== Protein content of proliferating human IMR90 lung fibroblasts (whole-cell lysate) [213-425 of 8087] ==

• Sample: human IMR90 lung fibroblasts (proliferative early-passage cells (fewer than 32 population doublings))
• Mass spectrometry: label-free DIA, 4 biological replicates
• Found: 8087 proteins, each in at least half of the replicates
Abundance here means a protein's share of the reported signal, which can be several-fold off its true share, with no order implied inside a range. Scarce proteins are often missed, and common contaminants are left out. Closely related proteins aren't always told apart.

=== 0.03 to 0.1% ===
• ACLY
• ACTG2
• ACTR2
• ACTR3
• ADH5
• AKAP17A
• AKR1A1
• APMAP
• APOD
• ARF1
• ARF5
• ARHGDIA
• ARPC2
• ARPC3
• ARPC4-TTLL3
• ATP5IF1
• BCAT1
• BTF3
• BZW1
• C4A
• CAPN2
• CAPNS1
• CAPZB
• CCT2
• CCT3
• CCT4
• CCT6A
• CCT7
• CCT8
• CD59
• CDC37
• CDCA2
• CNN2
• CNTNAP1
• COL6A3
• COPA
• COPB2
• CS
• CSRP1
• CTTN
• CYB5R3
• DBN1
• DDOST
• DPYSL2
• DPYSL3
• DSTN
• DYNC1H1
• EIF3E
• EIF4B
• EIF4H
• FASN
• FAU
• FKBP10
• FUS
• G6PD
• GABARAPL2
• GANAB
• GARS1
• GDI2
• GLS
• GNAS
• GNB4
• GOLGB1
• GPI
• GSN
• H2AZ1/H2AZ2
• H2BC13
• HEXB
• HMGA1
• HMGB1
• HNRNPA3
• HNRNPAB
• HNRNPF
• HNRNPM
• HSPA9
• IDH1
• ILF2
• ILF3
• IQGAP1
• IQGAP3
• KPNB1
• LAMP2
• LAP3
• LGALS3
• LIMA1
• LMNB1
• LMNB2
• LRRC59
• MAP1LC3A
• MAP4
• MAPK8
• MARCKS
• MDH1
• MDH2
• MSH6
• MT-CO2
• MTHFD1
• MYL12B/MYL12A
• NACA
• NAP1L1
• NAP1L4
• NME2
• NONO
• NT5E
• OPTN
• PABPC1
• PABPC4
• PAICS
• PCNA
• PDIA4
• PDIA6
• PEBP1
• PFKP
• PGD
• PHB1
• PHB2
• PLEC
• PLIN3
• PLS3
• PMPCA
• POLD1
• POLR2B
• PPP1CA
• PRKCSH
• PRPF19
• PSMA1
• PSMA7
• PSMC1
• PSMC2
• PTBP1
• PTGES3
• RAB11B
• RAB1A
• RAB3B
• RAB5C
• RAB8A
• RAC1
• RAP1A
• RNH1
• RPL10
• RPL15
• RPL21
• RPL28
• RPL30
• RPL32
• RPL34
• RPL35
• RPL35A
• RPL38
• RPL5
• RPL6
• RPN1
• RPS10-NUDT3
• RPS10P5
• RPS15
• RPS24
• RPS26
• RPS27
• RPS28
• RPS5
• S100A11
• SAR1A
• SEC61A1
• SEPTIN11
• SEPTIN2
• SEPTIN7
• SEPTIN9
• SERBP1
• SET
• SH3BGRL3
• SLC25A3
• SLC2A1
• SMARCAL1
• SND1
• SNRPB
• SP100
• SRA1
• SRP54
• SRSF2
• SRSF3
• SRSF4
• STIP1
• STMN1
• STMN2
• SUB1
• SURF4
• TAF15
• TALDO1
• TCP1
• THBS1
• THY1
• TMED9
• TNPO1
• TPM1
• TUBA1A
• TXNDC5
• UBA1
• UBE2N
• UBE2V2
• URI1
• VAPA
• VAT1
• VDAC1
• VDAC2
• VPS33A
• VPS35
• XAB2
• XRCC6
• YARS1
• YBX1
• YWHAB
• YWHAG
• ZFYVE21